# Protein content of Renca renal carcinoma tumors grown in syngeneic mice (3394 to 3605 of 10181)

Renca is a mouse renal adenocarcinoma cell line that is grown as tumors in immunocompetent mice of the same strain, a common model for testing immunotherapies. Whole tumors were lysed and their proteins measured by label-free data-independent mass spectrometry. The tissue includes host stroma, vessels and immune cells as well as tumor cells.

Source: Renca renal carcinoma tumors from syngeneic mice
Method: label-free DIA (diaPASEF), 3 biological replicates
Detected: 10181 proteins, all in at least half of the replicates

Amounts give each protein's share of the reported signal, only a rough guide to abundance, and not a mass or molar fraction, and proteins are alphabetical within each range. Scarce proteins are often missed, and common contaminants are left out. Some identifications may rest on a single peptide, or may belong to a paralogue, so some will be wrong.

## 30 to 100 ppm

Aars2
Acad11
Acsl3
Ada
Adissp
Ahcyl1
Alg11
Arfgef1
Arhgef6
Armc8
Arvcf
As3mt
Atl2
Atp2a3
Baiap2
Bpgm
Brix1
C1galt1
Calcoco1
Camk2a
Camk4
Cast
Cbr3
Cbx5
Ccdc6
Cdc16
Cdc23
Cdc40
Cdc42bpa
Cdc42bpb
Cdk9
Cds2
Cep170
Cggbp1
Ciao1
Cirbp
Clptm1l
Cog5
Cox14
Crk
Crocc
Cth
Ctsk
Cttnbp2nl
Dcaf7
Dctn6
Dctpp1
Dcxr
Ddhd2
Dera
Dhx8
Dnajc2
Dock10
Ecm1
Eed
Efr3a
Eif2b2
Eif4e2
Elac2
Elmod2
Epha7
Exoc3
Exoc7
Fam210a
Fip1l1
Focad
Gbp3
Gemin5
Gfpt2
Gipc1
Gipc2
Gk
Golga5
Golph3l
Gorasp1
Gpkow
Grcc10
H2-K1
Hbs1l
Hpf1
Hs2st1
Hsdl2
Inpp1
IntS13
Ints14
Irf2bpl
Iscu
Itpr1
Ivns1abp
Kank3
Kcnab2
Kctd8
Kif1c
Lamc2
Letmd1
Lig3
Lman2l
Lmcd1
Lrba
Lsg1
Lsm5
Lztfl1
Maea
Map3k20
Mapk10
Marchf5
Mbd2
Med21
Mrpl3
Mrpl58
Mtarc1
Myo5b
Naa35
Naaa
Nab2
Ncbp2
Nedd8
Nfic
Ngly1
Nhej1
Nhlrc2
Nhlrc3
Nipbl
Nmnat1
Noc2l
Nol6
Nsa2
Orm2
Ovca2
Ig heavy chain V region 441 (P01806)
Pacsin3
Pdpn
Pgs1
Phax
Pi4k2b
Pigb
Pik3c2a
Pip4p1
Pkn1
Plekho2
Polr2j
Prelp
Prkaa2
Psen1
Psenen
Pter
Pxn
Qpctl
Qtrt1
Rab13
Rab23
Rab24
Rabl6
Rbm10
Rbm26
Rbm34
Rft1
Riox2
Rnf20
RO60
Rpl7l1
Rtf1
Scamp1
Sccpdh
Sdf4
Sdsl
Sec11c
Serpind1
Setd7
Sin3a
Slc16a10
Slc38a10
Slc38a2
Slpi
Smg7
Smim1
Srbd1
Srgap2
Srpk2
Stag1
Stk3
Stk38l
Stx18
Stx4
Stx5
Stx6
Surf1
Syvn1
Taco1
Tbc1d4
Tmem70
Tmod1
Tmprss6
Tpcn1
Tram1
Trmt1
Trmu
Tspan31
Ube2g2
Ube3a
Uhrf1
Unc93b1
Usp15
Utp6
Vps41
Vps4a
Wapl
Zbp1
Zbtb20
Zcchc8
Zcchc9
Zdhhc13